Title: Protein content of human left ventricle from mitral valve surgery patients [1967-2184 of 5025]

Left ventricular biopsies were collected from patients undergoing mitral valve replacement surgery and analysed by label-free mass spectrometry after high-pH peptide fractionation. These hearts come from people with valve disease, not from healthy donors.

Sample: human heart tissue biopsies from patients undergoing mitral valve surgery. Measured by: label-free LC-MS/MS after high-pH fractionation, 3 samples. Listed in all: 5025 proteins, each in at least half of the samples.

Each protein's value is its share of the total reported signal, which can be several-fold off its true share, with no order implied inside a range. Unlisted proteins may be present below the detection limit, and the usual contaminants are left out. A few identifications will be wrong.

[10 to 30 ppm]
gene	protein name
ACAT2	Acetyl-CoA acetyltransferase, cytosolic
ACTN3	actinin, alpha 3 (gene/pseudogene)
AEBP1	Adipocyte enhancer-binding protein 1
AFG1L	AFG1-like ATPase
AGPS	Alkyldihydroxyacetonephosphate synthase, peroxisomal
AHCYL1	S-adenosylhomocysteine hydrolase-like protein 1
AHSA1	Activator of 90 kDa heat shock protein ATPase homolog 1
ALDH18A1	Delta-1-pyrroline-5-carboxylate synthase
ALDH1A2	Retinal dehydrogenase 2
ANG	Angiogenin
AP2A2	AP-2 complex subunit alpha-2
AP3B1	AP-3 complex subunit beta-1
ARIH1	E3 ubiquitin-protein ligase ARIH1
ARL8A	ADP-ribosylation factor-like protein 8A
ARRB1	Beta-arrestin-1
AS3MT	Arsenite methyltransferase
ATP6V1G1	V-type proton ATPase subunit G 1
ATP6V1H	V-type proton ATPase subunit H
BAG6	BCL2-associated athanogene 6
BLMH	Bleomycin hydrolase
C1R	complement component 1, r subcomponent
CARS1	Cysteine--tRNA ligase, cytoplasmic
CBR3	Carbonyl reductase [NADPH] 3
CBX3	Chromobox protein homolog 3
CCAR1	Cell division cycle and apoptosis regulator protein 1
CCDC127	Coiled-coil domain-containing protein 127
CD93	Complement component C1q receptor
CD99	CD99 antigen
CDV3	Protein CDV3 homolog
CFD	Complement factor D
CHCHD6	MICOS complex subunit MIC25
CHCHD7	Coiled-coil-helix-coiled-coil-helix domain-containing protein 7
CHMP1B	Charged multivesicular body protein 1b
CHMP5	Charged multivesicular body protein 5
CLASP2	CLIP-associating protein 2
CLINT1	Clathrin interactor 1
CMAS	N-acylneuraminate cytidylyltransferase
COA4	Cytochrome c oxidase assembly factor 4 homolog, mitochondrial
CORO7	Coronin-7
COX20	Cytochrome c oxidase assembly protein COX20, mitochondrial
CPNE1	copine I
CPT1A	Carnitine O-palmitoyltransferase 1, liver isoform
CRELD1	Protein disulfide isomerase CRELD1
CRKL	Crk-like protein
CSDC2	Cold shock domain-containing protein C2
CYRIB	CYFIP-related Rac1 interactor B
DAZAP1	DAZ-associated protein 1
DCAF8	DDB1- and CUL4-associated factor 8
DCTN4	Dynactin subunit 4
DHRS11	Dehydrogenase/reductase SDR family member 11
DHX15	ATP-dependent RNA helicase DHX15
EHBP1L1	EH domain-binding protein 1-like protein 1
EIF2B3	Translation initiation factor eIF2B subunit gamma
EIF3H	Eukaryotic translation initiation factor 3 subunit H
EIF3J	Eukaryotic translation initiation factor 3 subunit J
EIF3M	Eukaryotic translation initiation factor 3 subunit M
EIF4A3	eukaryotic translation initiation factor 4A3
EMD	Emerin
EPB41	Protein 4.1
ERO1A	ERO1-like protein alpha
ETF1	Eukaryotic peptide chain release factor subunit 1
EXOC1	Exocyst complex component 1
EXOC7	Exocyst complex component 7
FAM98A	Protein FAM98A
FNTA	Protein farnesyltransferase/geranylgeranyltransferase type-1 subunit alpha
FTL	Ferritin light chain
GALT	Galactose-1-phosphate uridylyltransferase
GATM	Glycine amidinotransferase, mitochondrial
GCAT	2-amino-3-ketobutyrate coenzyme A ligase, mitochondrial
GCLC	glutamate-cysteine ligase, catalytic subunit
GCN1	Stalled ribosome sensor GCN1
GIT2	ARF GTPase-activating protein GIT2
GMPR2	guanosine monophosphate reductase 2
GNG11	Guanine nucleotide-binding protein G(I)/G(S)/G(O) subunit gamma-11
GNPDA2	Glucosamine-6-phosphate deaminase 2
GPHN	Gephyrin
H2AC7/H2AC12/H2AC14/…	Histone H2A type 1-D
H6PD	GDH/6PGL endoplasmic bifunctional protein
HAPLN1	Hyaluronan and proteoglycan link protein 1
HBS1L	HBS1-like protein
HECTD3	E3 ubiquitin-protein ligase HECTD3
HLA-C	HLA class I histocompatibility antigen, C alpha chain
HLA-DRA	HLA class II histocompatibility antigen, DR alpha chain
HLA-DRB1	HLA class II histocompatibility antigen, DRB1 beta chain
HMBS	hydroxymethylbilane synthase
HNRNPAB	Heterogeneous nuclear ribonucleoprotein A/B
HNRNPH2	Heterogeneous nuclear ribonucleoprotein H2
HRAS	GTPase HRas
HSCB	Iron-sulfur cluster co-chaperone protein HscB
IPO7	Importin-7
LIMS2	LIM and senescent cell antigen-like-containing domain protein 2
LNPEP	Leucyl-cystinyl aminopeptidase
LRBA	Lipopolysaccharide-responsive and beige-like anchor protein
LRRC59	Leucine-rich repeat-containing protein 59
LTBP1	Latent-transforming growth factor beta-binding protein 1
LZIC	Protein LZIC
MANF	Mesencephalic astrocyte-derived neurotrophic factor
MAPKAPK3	MAP kinase-activated protein kinase 3
MAVS	Mitochondrial antiviral-signaling protein
MGST3	Glutathione S-transferase 3, mitochondrial
MIA3	Transport and Golgi organization protein 1 homolog
MICALL1	MICAL-like protein 1
MMAA	methylmalonic aciduria (cobalamin deficiency) cblA type
MOCS1	molybdenum cofactor synthesis 1
MRPL17	Large ribosomal subunit protein bL17m
MRPL19	Large ribosomal subunit protein bL19m
MRPL2	Large ribosomal subunit protein uL2m
MRPL22	Large ribosomal subunit protein uL22m
MRPL40	Large ribosomal subunit protein mL40
MRPL47	Large ribosomal subunit protein uL29m
MRPL9	Large ribosomal subunit protein bL9m
MRPS10	Small ribosomal subunit protein uS10m
MRPS14	Small ribosomal subunit protein uS14m
MRPS28	Small ribosomal subunit protein bS1m
MRPS30	Large ribosomal subunit protein mL65
MRPS33	Small ribosomal subunit protein mS33
MTDH	Protein LYRIC
MTX1	Metaxin-1
MYDGF	Myeloid-derived growth factor
NASP	Nuclear autoantigenic sperm protein
NDUFV3	NADH dehydrogenase [ubiquinone] flavoprotein 3, mitochondrial
NENF	Neudesin
NME3	Nucleoside diphosphate kinase 3
NPTN	Neuroplastin
NT5DC1	5'-nucleotidase domain-containing protein 1
NUBP1	Cytosolic Fe-S cluster assembly factor NUBP1
NUDT4	Diphosphoinositol polyphosphate phosphohydrolase 2
NUDT6	Nucleoside diphosphate-linked moiety X motif 6
OGT	UDP-N-acetylglucosamine--peptide N-acetylglucosaminyltransferase 110 kDa subunit
OSBPL1A	Oxysterol-binding protein-related protein 1
PBXIP1	Pre-B-cell leukemia transcription factor-interacting protein 1
PDE12	2',5'-phosphodiesterase 12
PDK4	[Pyruvate dehydrogenase (acetyl-transferring)] kinase isozyme 4, mitochondrial
PDLIM7	PDZ and LIM domain protein 7
PGM3	Phosphoacetylglucosamine mutase
PGRMC1	Membrane-associated progesterone receptor component 1
PHLDB1	Pleckstrin homology-like domain family B member 1
PITHD1	PITH domain-containing protein 1
PITPNB	Phosphatidylinositol transfer protein beta isoform
POLDIP2	Polymerase delta-interacting protein 2
POPDC1	Popeye domain-containing protein 1
PPCS	Phosphopantothenate--cysteine ligase
PPID	Peptidyl-prolyl cis-trans isomerase D
PPIL3	Peptidyl-prolyl cis-trans isomerase-like 3
PPP1R14C	Protein phosphatase 1 regulatory subunit 14C
PREPL	Prolyl endopeptidase-like
PROB1	Proline-rich basic protein 1
PRPF8	Pre-mRNA-processing-splicing factor 8
PSMD5	26S proteasome non-ATPase regulatory subunit 5
PTMS	parathymosin
PTPN23	Tyrosine-protein phosphatase non-receptor type 23
QKI	KH domain-containing RNA-binding protein QKI
QPRT	Nicotinate-nucleotide pyrophosphorylase [carboxylating]
RABGAP1L	Rab GTPase-activating protein 1-like
RALB	Ras-related protein Ral-B
RBP1	retinol binding protein 1, cellular
RBPMS	RNA-binding protein with multiple splicing
RBX1	E3 ubiquitin-protein ligase RBX1
RCN1	Reticulocalbin-1
RCSD1	CapZ-interacting protein
ROCK1	Rho-associated protein kinase 1
RPL27A	Large ribosomal subunit protein uL15
RPL35	Large ribosomal subunit protein uL29
RPL37A	Large ribosomal subunit protein eL43
RPL38	Large ribosomal subunit protein eL38
RPS17	ribosomal protein S17
RPS23	Small ribosomal subunit protein uS12
RPS6KA3	Ribosomal protein S6 kinase alpha-3
RRAD	GTP-binding protein RAD
S100A16	Protein S100-A16
SAE1	SUMO-activating enzyme subunit 1
SAR1B	Small COPII coat GTPase SAR1B
SCAMP3	Secretory carrier-associated membrane protein 3
SCRN1	Secernin-1
SDHAF4	Succinate dehydrogenase assembly factor 4, mitochondrial
SDHD	Succinate dehydrogenase [ubiquinone] cytochrome b small subunit, mitochondrial
SEC13	Protein SEC13 homolog
SERPINA4	Kallistatin
SERPINH1	Serpin H1
SF3A1	Splicing factor 3A subunit 1
SF3B3	Splicing factor 3B subunit 3
SFXN3	sideroflexin 3
SH3BGRL3	SH3 domain-binding glutamic acid-rich-like protein 3
SH3GLB2	Endophilin-B2
SLC16A7	Monocarboxylate transporter 2
SLC44A2	Choline transporter-like protein 2
SNCG	Gamma-synuclein
SNRNP200	U5 small nuclear ribonucleoprotein 200 kDa helicase
SNRPD3	Small nuclear ribonucleoprotein Sm D3
SRP14	Signal recognition particle 14 kDa protein
SRPRA	Signal recognition particle receptor subunit alpha
SRPRB	Signal recognition particle receptor subunit beta
STAT1	Signal transducer and activator of transcription 1-alpha/beta
STK24	Serine/threonine-protein kinase 24
STRN3	Striatin-3
STX4	Syntaxin-4
STYXL2	Serine/threonine/tyrosine-interacting-like protein 2
SUN2	SUN domain-containing protein 2
SYNJ2BP	Synaptojanin-2-binding protein
TES	Testin
THOP1	Thimet oligopeptidase
TMED5	Transmembrane emp24 domain-containing protein 5
TMEM120A	Transmembrane protein 120A
TMPO	Lamina-associated polypeptide 2, isoform alpha
TNKS1BP1	182 kDa tankyrase-1-binding protein
TOMM6	Mitochondrial import receptor subunit TOM6 homolog
TRIOBP	TRIO and F-actin binding protein
TRIP10	Cdc42-interacting protein 4
TSG101	Tumor susceptibility gene 101 protein
TTC1	Tetratricopeptide repeat protein 1
UBA5	Ubiquitin-like modifier-activating enzyme 5
UBAC1	Ubiquitin-associated domain-containing protein 1
UBE2D3	Ubiquitin-conjugating enzyme E2 D3
VPS45	vacuolar protein sorting 45 homolog (S. cerevisiae)
WASHC2A	WASH complex subunit 2A
WDR37	WD repeat-containing protein 37
WNK2	Serine/threonine-protein kinase WNK2
XPNPEP3	Xaa-Pro aminopeptidase 3